# Rspo2, R-spondin-2 in Mus musculus

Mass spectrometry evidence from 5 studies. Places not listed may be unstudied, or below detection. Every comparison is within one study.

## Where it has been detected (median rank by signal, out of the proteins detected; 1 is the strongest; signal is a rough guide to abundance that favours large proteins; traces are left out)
MII oocytes; no. 2200 of 4200 (2 studies, 2000 to 2500)
primary neurons; no. 3700 of 9200 (1 study)
mini-oocytes; no. 3100 of 6000 (1 study)
late 2-cell embryo; no. 3300 of 5200 (2 studies, 3100 to 3500)

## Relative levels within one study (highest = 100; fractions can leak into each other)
MII oocytes 100, late 1-cell embryo 78, late 2-cell embryo 56, 4-cell embryo 47

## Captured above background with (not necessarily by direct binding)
LysoTag lysosome IP vs mock IP, wild-type VPS35, in anti-HA pull-downs from immortalized mouse embryonic fibroblasts: quantified only in WT lysosome IP (n=6)